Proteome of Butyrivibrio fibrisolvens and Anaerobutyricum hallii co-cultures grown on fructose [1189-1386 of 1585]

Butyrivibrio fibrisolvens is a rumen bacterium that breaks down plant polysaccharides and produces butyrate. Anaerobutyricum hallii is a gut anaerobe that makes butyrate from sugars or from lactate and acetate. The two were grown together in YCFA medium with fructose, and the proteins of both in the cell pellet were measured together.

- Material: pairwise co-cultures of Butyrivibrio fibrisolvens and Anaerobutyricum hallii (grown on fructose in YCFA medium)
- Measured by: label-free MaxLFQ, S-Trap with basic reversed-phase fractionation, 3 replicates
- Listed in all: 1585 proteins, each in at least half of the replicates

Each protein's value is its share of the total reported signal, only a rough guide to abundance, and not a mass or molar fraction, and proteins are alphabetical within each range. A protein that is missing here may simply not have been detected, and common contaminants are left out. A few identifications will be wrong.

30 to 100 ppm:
id	name	organism
SHH02998.1	3-isopropylmalate dehydrogenase	Butyrivibrio fibrisolvens
SHH03244.1	L-fuculose-phosphate aldolase	Butyrivibrio fibrisolvens
SHH03328.1	hypothetical protein SAMN02745229_00046	Butyrivibrio fibrisolvens
SHH03867.1	glutamate 5-kinase	Butyrivibrio fibrisolvens
SHH04335.1	Glycosyl hydrolases family 43	Butyrivibrio fibrisolvens
SHH09598.1	hypothetical protein SAMN02745229_00211	Butyrivibrio fibrisolvens
SHH09951.1	FlxA-like protein	Butyrivibrio fibrisolvens
SHH11075.1	endo-1,4-beta-xylanase	Butyrivibrio fibrisolvens
SHH11547.1	hypothetical protein SAMN02745229_00266	Butyrivibrio fibrisolvens
SHH12339.1	beta-galactosidase	Butyrivibrio fibrisolvens
SHH12444.1	putative aldouronate transport system permease protein	Butyrivibrio fibrisolvens
SHH13006.1	TPR repeat	Butyrivibrio fibrisolvens
SHH13350.1	zinc-ribbon domain-containing protein	Butyrivibrio fibrisolvens
SHH13593.1	hypothetical protein SAMN02745229_00324	Butyrivibrio fibrisolvens
SHH42705.1	cell division protein FtsA	Butyrivibrio fibrisolvens
SHH44933.1	Isopentenyldiphosphate isomerase	Butyrivibrio fibrisolvens
SHH45126.1	Metallo-beta-lactamase superfamily protein	Butyrivibrio fibrisolvens
SHH48159.1	16S rRNA processing protein RimM	Butyrivibrio fibrisolvens
SHH48467.1		Butyrivibrio fibrisolvens
SHH48863.1	glycerol-3-phosphate dehydrogenase (NAD(P)+)	Butyrivibrio fibrisolvens
SHH49080.1	Signal transduction histidine kinase	Butyrivibrio fibrisolvens
SHH52133.1	histidinol-phosphatase (PHP family)	Butyrivibrio fibrisolvens
SHH53773.1	peptide/nickel transport system ATP-binding protein	Butyrivibrio fibrisolvens
SHH54163.1	UDP-N-acetylmuramoylalanine--D-glutamate ligase	Butyrivibrio fibrisolvens
SHH54329.1	16S rRNA (cytosine1402-N4)-methyltransferase	Butyrivibrio fibrisolvens
SHH54742.1	Helix-turn-helix	Butyrivibrio fibrisolvens
SHH56809.1	DNA-binding transcriptional regulator, MerR family	Butyrivibrio fibrisolvens
SHH66576.1	4-deoxy-L-threo-5-hexosulose-uronate ketol-isomerase	Butyrivibrio fibrisolvens
SHH66607.1	Sugar phosphate isomerase/epimerase	Butyrivibrio fibrisolvens
SHH67167.1	methyl-accepting chemotaxis protein	Butyrivibrio fibrisolvens
SHH67478.1	NAD+ synthase (glutamine-hydrolysing)	Butyrivibrio fibrisolvens
SHH67903.1	23S rRNA (uracil1939-C5)-methyltransferase	Butyrivibrio fibrisolvens
SHH68203.1	Vancomycin resistance protein YoaR, contains peptidoglycan-binding and VanW domains	Butyrivibrio fibrisolvens
SHH68683.1	tRNA (cytidine/uridine-2'-O-)-methyltransferase	Butyrivibrio fibrisolvens
SHH69652.1	AraC-type DNA-binding protein	Butyrivibrio fibrisolvens
SHH69707.1	protein of unknown function	Butyrivibrio fibrisolvens
SHH70154.1	hypothetical protein SAMN02745229_00868	Butyrivibrio fibrisolvens
SHH70651.1	hypothetical protein SAMN02745229_00885	Butyrivibrio fibrisolvens
SHH70926.1	ATP-binding cassette, subfamily B	Butyrivibrio fibrisolvens
SHH82358.1	glutamine amidotransferase	Butyrivibrio fibrisolvens
SHH84717.1	alpha-D-xyloside xylohydrolase	Butyrivibrio fibrisolvens
SHH87683.1	Zinc dependent phospholipase C	Butyrivibrio fibrisolvens
SHH88305.1	methyl-accepting chemotaxis protein	Butyrivibrio fibrisolvens
SHH88871.1	penicillin-binding protein 2	Butyrivibrio fibrisolvens
SHH90350.1	hypothetical protein SAMN02745229_01142	Butyrivibrio fibrisolvens
SHH90371.1	ABC-2 type transport system ATP-binding protein	Butyrivibrio fibrisolvens
SHH90506.1	Glyoxylase, beta-lactamase superfamily II	Butyrivibrio fibrisolvens
SHH92903.1	hypothetical protein SAMN02745229_01199	Butyrivibrio fibrisolvens
SHH94127.1	transcription termination factor Rho	Butyrivibrio fibrisolvens
SHH94382.1	ATP-dependent RNA helicase DeaD	Butyrivibrio fibrisolvens
SHI03104.1	exopolysaccharide biosynthesis polyprenyl glycosylphosphotransferase	Butyrivibrio fibrisolvens
SHI03535.1	Glycosyltransferase involved in cell wall bisynthesis	Butyrivibrio fibrisolvens
SHI03760.1	putative hydrolase of the HAD superfamily	Butyrivibrio fibrisolvens
SHI03920.1	hypothetical protein SAMN02745229_01358	Butyrivibrio fibrisolvens
SHI04405.1	DNA replication protein DnaC	Butyrivibrio fibrisolvens
SHI11242.1	hypothetical protein SAMN02745229_01476	Butyrivibrio fibrisolvens
SHI11286.1	hypothetical protein SAMN02745229_01479	Butyrivibrio fibrisolvens
SHI11478.1	Predicted transcriptional regulator	Butyrivibrio fibrisolvens
SHI11513.1	DNA-binding transcriptional regulator, LysR family	Butyrivibrio fibrisolvens
SHI11599.1	alpha-galactosidase	Butyrivibrio fibrisolvens
SHI12560.1	inner membrane protein	Butyrivibrio fibrisolvens
SHI12623.1	AAA domain (dynein-related subfamily)	Butyrivibrio fibrisolvens
SHI12672.1	hypothetical protein SAMN02745229_01552	Butyrivibrio fibrisolvens
SHI12984.1	Polysaccharide pyruvyl transferase	Butyrivibrio fibrisolvens
SHI13128.1	Glycosyltransferase involved in cell wall bisynthesis	Butyrivibrio fibrisolvens
SHI13819.1	HSP20 family protein	Butyrivibrio fibrisolvens
SHI13831.1	Molecular chaperone IbpA, HSP20 family	Butyrivibrio fibrisolvens
SHI15036.1	hypothetical protein SAMN02745229_01668	Butyrivibrio fibrisolvens
SHI15166.1	23S rRNA pseudouridine2604 synthase	Butyrivibrio fibrisolvens
SHI15216.1	cell division topological specificity factor	Butyrivibrio fibrisolvens
SHI15286.1	hypothetical protein SAMN02745229_01690	Butyrivibrio fibrisolvens
SHI15632.1	flagellar motor switch protein FliG	Butyrivibrio fibrisolvens
SHI15765.1	fructuronate reductase	Butyrivibrio fibrisolvens
SHI15774.1	mannonate dehydratase	Butyrivibrio fibrisolvens
SHI16806.1	beta-N-acetylhexosaminidase	Butyrivibrio fibrisolvens
SHI17127.1	hypothetical protein SAMN02745229_01818	Butyrivibrio fibrisolvens
SHI17437.1	flagellar protein FliS	Butyrivibrio fibrisolvens
SHI17792.1	arabinogalactan endo-1,4-beta-galactosidase	Butyrivibrio fibrisolvens
SHI18291.1	Acetyl esterase/lipase	Butyrivibrio fibrisolvens
SHI18551.1	2',3'-cyclic-nucleotide 2'-phosphodiesterase / 3'-nucleotidase	Butyrivibrio fibrisolvens
SHI18591.1	beta-glucosidase	Butyrivibrio fibrisolvens
SHI18686.1	alpha-galactosidase	Butyrivibrio fibrisolvens
SHI18734.1	ribose-phosphate pyrophosphokinase	Butyrivibrio fibrisolvens
SHI18809.1	Histidinol-phosphate/aromatic aminotransferase or cobyric acid decarboxylase	Butyrivibrio fibrisolvens
SHI20021.1	branched-chain amino acid transport system ATP-binding protein	Butyrivibrio fibrisolvens
SHI20403.1	YbbR domain-containing protein	Butyrivibrio fibrisolvens
SHI20445.1	exodeoxyribonuclease V alpha subunit	Butyrivibrio fibrisolvens
SHI20489.1	Excinuclease ABC subunit B	Butyrivibrio fibrisolvens
SHI20741.1	hypothetical protein SAMN02745229_02085	Butyrivibrio fibrisolvens
SHI20821.1	hypothetical protein SAMN02745229_02093	Butyrivibrio fibrisolvens
SHI20865.1	DNA polymerase-3 subunit gamma/tau	Butyrivibrio fibrisolvens
SHI21856.1	Acetyltransferase (GNAT) family protein	Butyrivibrio fibrisolvens
SHI22053.1	hypothetical protein SAMN02745229_02138	Butyrivibrio fibrisolvens
SHI22218.1	Methyl-accepting chemotaxis protein	Butyrivibrio fibrisolvens
SHI22394.1	Condensation domain-containing protein	Butyrivibrio fibrisolvens
SHI22547.1	Nucleoside-diphosphate-sugar epimerase	Butyrivibrio fibrisolvens
SHI22830.1	Uncharacterized membrane protein YfhO	Butyrivibrio fibrisolvens
SHI23085.1	Uncharacterized conserved protein YloU, alkaline shock protein (Asp23) family	Butyrivibrio fibrisolvens
SHI23152.1	Phosphopantetheine adenylyltransferase	Butyrivibrio fibrisolvens
SHI23166.1	N-acetylmuramoyl-L-alanine amidase	Butyrivibrio fibrisolvens
SHI23265.1	radical SAM-linked protein	Butyrivibrio fibrisolvens
SHI23280.1	diguanylate cyclase (GGDEF) domain-containing protein	Butyrivibrio fibrisolvens
SHI24240.1	ATP-binding cassette, subfamily F, member 3	Butyrivibrio fibrisolvens
SHI24479.1	phenylacetate-CoA ligase	Butyrivibrio fibrisolvens
SHI25033.1	Acetyltransferase (GNAT) family protein	Butyrivibrio fibrisolvens
SHI25125.1	Protein N-acetyltransferase, RimJ/RimL family	Butyrivibrio fibrisolvens
SHI25315.1	alanyl-tRNA synthetase	Butyrivibrio fibrisolvens
SHI25403.1	hypothetical protein SAMN02745229_02442	Butyrivibrio fibrisolvens
SHI25472.1	Maltose-binding protein MalE	Butyrivibrio fibrisolvens
SHI26101.1	ATP-dependent RNA helicase SUPV3L1/SUV3	Butyrivibrio fibrisolvens
SHI26131.1	UDP-N-acetylglucosamine-N-acetylmuramylpentapeptide N-acetylglucosamine transferase	Butyrivibrio fibrisolvens
SHI26854.1	Acyl-CoA hydrolase	Butyrivibrio fibrisolvens
SHI27125.1	methionyl aminopeptidase	Butyrivibrio fibrisolvens
SHI27334.1	uncharacterized protein SAMN02745229_02637	Butyrivibrio fibrisolvens
SHI27761.1	TolA-binding protein	Butyrivibrio fibrisolvens
SHI27928.1	Nicotinamidase-related amidase	Butyrivibrio fibrisolvens
SHI27950.1	Beta-xylosidase, GH43 family	Butyrivibrio fibrisolvens
SHI28308.1	Glycosyltransferase, GT2 family	Butyrivibrio fibrisolvens
SHI28357.1	Ig-like domain (group 2)	Butyrivibrio fibrisolvens
SHI28415.1	acetolactate synthase-1/2/3 large subunit	Butyrivibrio fibrisolvens
SHI28637.1	teichuronic acid biosynthesis glycosyltransferase TuaG	Butyrivibrio fibrisolvens
SHI29135.1	SH3 domain-containing protein	Butyrivibrio fibrisolvens
SHI29299.1	tRNA nucleotidyltransferase (CCA-adding enzyme)	Butyrivibrio fibrisolvens
SHI31434.1	glucose-1-phosphate cytidylyltransferase	Butyrivibrio fibrisolvens
SHI32741.1	Glycosyltransferase involved in cell wall bisynthesis	Butyrivibrio fibrisolvens
SHI33128.1	Sugar phosphate isomerase/epimerase	Butyrivibrio fibrisolvens
SHI33292.1	exopolysaccharide biosynthesis polyprenyl glycosylphosphotransferase	Butyrivibrio fibrisolvens
SHI34827.1	16S rRNA (cytidine1402-2'-O)-methyltransferase	Butyrivibrio fibrisolvens
SHI35517.1	Glycosyltransferase family 36	Butyrivibrio fibrisolvens
SHI35703.1	multiple sugar transport system permease protein	Butyrivibrio fibrisolvens
SHI38486.1	alpha-galactosidase	Butyrivibrio fibrisolvens
SHI38938.1	metallo-beta-lactamase family protein	Butyrivibrio fibrisolvens
SHI40031.1	molecular chaperone DnaJ	Butyrivibrio fibrisolvens
SHI42288.1	oligopeptide transport system ATP-binding protein	Butyrivibrio fibrisolvens
SHI43775.1	1-acyl-sn-glycerol-3-phosphate acyltransferase	Butyrivibrio fibrisolvens
SHI44143.1	hypothetical protein SAMN02745229_03100	Butyrivibrio fibrisolvens
SHI45607.1	sulfate permease, SulP family	Butyrivibrio fibrisolvens
SHI49161.1	DNA-binding transcriptional regulator, MarR family	Butyrivibrio fibrisolvens
SHI49718.1	Initiator Replication protein	Butyrivibrio fibrisolvens
SHI56103.1	DNA replication and repair protein RecF	Butyrivibrio fibrisolvens
SHI56726.1	Protein of unknown function	Butyrivibrio fibrisolvens
SHI58893.1	hypothetical protein SAMN02745229_03319	Butyrivibrio fibrisolvens
SHI61943.1	xylulokinase	Butyrivibrio fibrisolvens
SHI66880.1	Methyltransferase domain-containing protein	Butyrivibrio fibrisolvens
SHI70655.1	raffinose/stachyose/melibiose transport system substrate-binding protein	Butyrivibrio fibrisolvens
SHI70698.1	LacI family transcriptional regulator	Butyrivibrio fibrisolvens
SHI76193.1	beta-glucosidase	Butyrivibrio fibrisolvens
SHI82064.1	ribose transport system permease protein	Butyrivibrio fibrisolvens
SHI84330.1	transcriptional regulator, TetR family	Butyrivibrio fibrisolvens
SHI85242.1	citrate synthase	Butyrivibrio fibrisolvens
SHI85608.1	4Fe-4S binding domain-containing protein	Butyrivibrio fibrisolvens
SHI88149.1	Glycosyltransferase involved in cell wall bisynthesis	Butyrivibrio fibrisolvens
SHI88957.1	Glycosyl transferase family 2	Butyrivibrio fibrisolvens
SHI89940.1	hypothetical protein SAMN02745229_03802	Butyrivibrio fibrisolvens
SHI90218.1	hypothetical protein SAMN02745229_03809	Butyrivibrio fibrisolvens
SHI92086.1	Methyltransferase domain-containing protein	Butyrivibrio fibrisolvens
SHI93652.1	Yip1 domain-containing protein	Butyrivibrio fibrisolvens
SHI94580.1	diaminopimelate decarboxylase	Butyrivibrio fibrisolvens
SHI94671.1	Glycosyltransferase involved in cell wall bisynthesis	Butyrivibrio fibrisolvens
SHI94927.1	uncharacterized protein SAMN02745229_03881	Butyrivibrio fibrisolvens
SHI95455.1	6-phosphofructokinase 1	Butyrivibrio fibrisolvens
SHI97263.1	DNA-damage-inducible protein J	Butyrivibrio fibrisolvens
SHI99071.1	Glycosyltransferase involved in cell wall bisynthesis	Butyrivibrio fibrisolvens
SHI99122.1	Polysaccharide pyruvyl transferase	Butyrivibrio fibrisolvens
SHI99169.1	Acetyltransferase (isoleucine patch superfamily)	Butyrivibrio fibrisolvens
SHI99385.1	hypothetical protein SAMN02745229_03947	Butyrivibrio fibrisolvens
SHJ01334.1	tRNA-specific 2-thiouridylase	Butyrivibrio fibrisolvens
SHJ02465.1	hypothetical protein SAMN02745229_03990	Butyrivibrio fibrisolvens
SHJ03085.1	altronate hydrolase	Butyrivibrio fibrisolvens
SHJ04772.1	ATP-dependent Lon protease	Butyrivibrio fibrisolvens
SHJ06074.1	rhamnosyltransferase	Butyrivibrio fibrisolvens
SHJ06119.1	putative GTP pyrophosphokinase	Butyrivibrio fibrisolvens
SHJ10293.1	ATP-binding cassette, subfamily B	Butyrivibrio fibrisolvens
WP_096238841.1	DNA polymerase III subunit beta	Anaerobutyricum hallii
WP_096238843.1	DNA topoisomerase (ATP-hydrolyzing) subunit B	Anaerobutyricum hallii
WP_096238890.1	DNA topoisomerase III	Anaerobutyricum hallii
WP_096239078.1	bifunctional phosphopantothenoylcysteine decarboxylase/phosphopantothenate--cysteine ligase CoaBC	Anaerobutyricum hallii
WP_096239098.1	peptide chain release factor 1	Anaerobutyricum hallii
WP_096239258.1	6-phosphofructokinase	Anaerobutyricum hallii
WP_096239332.1	aminotransferase	Anaerobutyricum hallii
WP_096239335.1	hypothetical protein	Anaerobutyricum hallii
WP_096239487.1	BMP family ABC transporter substrate-binding protein	Anaerobutyricum hallii
WP_096239518.1	ribulokinase	Anaerobutyricum hallii
WP_096239570.1	thioether cross-link-forming SCIFF peptide maturase	Anaerobutyricum hallii
WP_096240161.1	cardiolipin synthase	Anaerobutyricum hallii
WP_096240239.1	30S ribosomal protein S12 methylthiotransferase RimO	Anaerobutyricum hallii
WP_096240330.1	2-isopropylmalate synthase	Anaerobutyricum hallii
WP_096240543.1	amidohydrolase	Anaerobutyricum hallii
WP_096240841.1	NADP-dependent isocitrate dehydrogenase	Anaerobutyricum hallii
WP_096240854.1	galactokinase	Anaerobutyricum hallii
WP_096240967.1	ATP-dependent metallopeptidase FtsH/Yme1/Tma family protein	Anaerobutyricum hallii
WP_096241244.1	UDP-galactopyranose mutase	Anaerobutyricum hallii
WP_096241254.1	formate C-acetyltransferase	Anaerobutyricum hallii
WP_096241263.1	Lrp/AsnC family transcriptional regulator	Anaerobutyricum hallii
WP_096241289.1	DEAD/DEAH box helicase	Anaerobutyricum hallii
WP_096241299.1	BMC domain-containing protein	Anaerobutyricum hallii
WP_096241521.1	HPr(Ser) kinase/phosphatase	Anaerobutyricum hallii
WP_096241574.1	glycine--tRNA ligase	Anaerobutyricum hallii